Sus scrofa COPS6, COP9 signalosome complex subunit 6

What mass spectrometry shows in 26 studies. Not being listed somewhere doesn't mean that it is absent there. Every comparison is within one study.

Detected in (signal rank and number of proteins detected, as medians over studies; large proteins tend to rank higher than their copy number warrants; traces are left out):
- pancreatic ductal organoids; rank 1400 of 8300 (1 study)
- oocytes; rank 660 of 1700 (1 study)
- cerebral cortex; rank 1200 of 4600 (1 study)
- adenohypophysis; rank 910 of 2600 (1 study)
- skeletal muscle; rank 910 of 2600 (2 studies, 460 to 1400)
- fermented sausage (Sus scrofa with Lactococcus lactis); rank 820 of 1900 (1 study)
- artery; rank 910 of 2100 (1 study)
- heart left ventricle; rank 1200 of 3500 (1 study)
- liver; rank 1600 of 5600 (1 study)
- caudate nucleus; rank 1600 of 5100 (1 study)
- muscle satellite cells; rank 1200 of 2700 (1 study)
- pancreas; rank 1800 of 6500 (2 studies, 1500 to 2100)
- airway leukocytes; rank 1100 of 2400 (1 study)
- lung; rank 1700 of 4600 (1 study)
- longissimus dorsi muscle; rank 1800 of 5100 (1 study)
- IPEC-J2 cells (Sus scrofa with Salmonella enterica); rank 1200 of 2100 (1 study)
- kidney; rank 1500 of 3300 (1 study)
- IPEC-J2 cells; rank 1300 of 2000 (1 study)
- lung lower lobe; rank 1600 of 3200 (1 study)
- lung; rank 1900 of 4200 (2 studies, 1000 to 2900)
- lung upper lobe; rank 1600 of 2900 (1 study)
- pituitary gland; rank 2400 of 6400 (1 study)
- breast; rank 1500 of 2200 (1 study)
- heart; rank 1600 of 2400 (1 study)
- granulosa cells; rank 2100 of 3700 (2 studies, 1900 to 2300)
- endometrium; rank 2700 of 5100 (1 study)
- anterior pituitary cells; rank 4000 of 6400 (1 study)